**Probable transcriptional regulator (PA1760), Pseudomonas aeruginosa [Q9I2X9]**

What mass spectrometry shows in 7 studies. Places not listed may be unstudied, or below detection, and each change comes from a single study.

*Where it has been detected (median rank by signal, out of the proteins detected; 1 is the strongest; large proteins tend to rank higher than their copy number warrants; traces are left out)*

cultured cells [rank 1400 of 3500 (6 studies, 1200 to 2600)]
cultured cells (Pseudomonas aeruginosa with Pseudomonas phage phiKZ) [rank 1600 of 3300 (1 study)]
cultured cells (Pseudomonas aeruginosa with Pseudomonas phage WCHPA-P1) [rank 2100 of 3400 (1 study)]

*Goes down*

oxaborole-resistant mutant 5 vs wild type [Pseudomonas aeruginosa cultured in LB medium to early stationary phase]: 1.6x (n=4)
oxaborole-resistant mutant 7 vs wild type [Pseudomonas aeruginosa cultured in LB medium to early stationary phase]: 1.8x (n=4)
oxaborole-resistant mutant 10 vs wild type [Pseudomonas aeruginosa cultured in LB medium to early stationary phase]: 1.5x (n=4)
oxaborole-resistant mutant 11 vs wild type [Pseudomonas aeruginosa cultured in LB medium to early stationary phase]: 1.6x (n=4)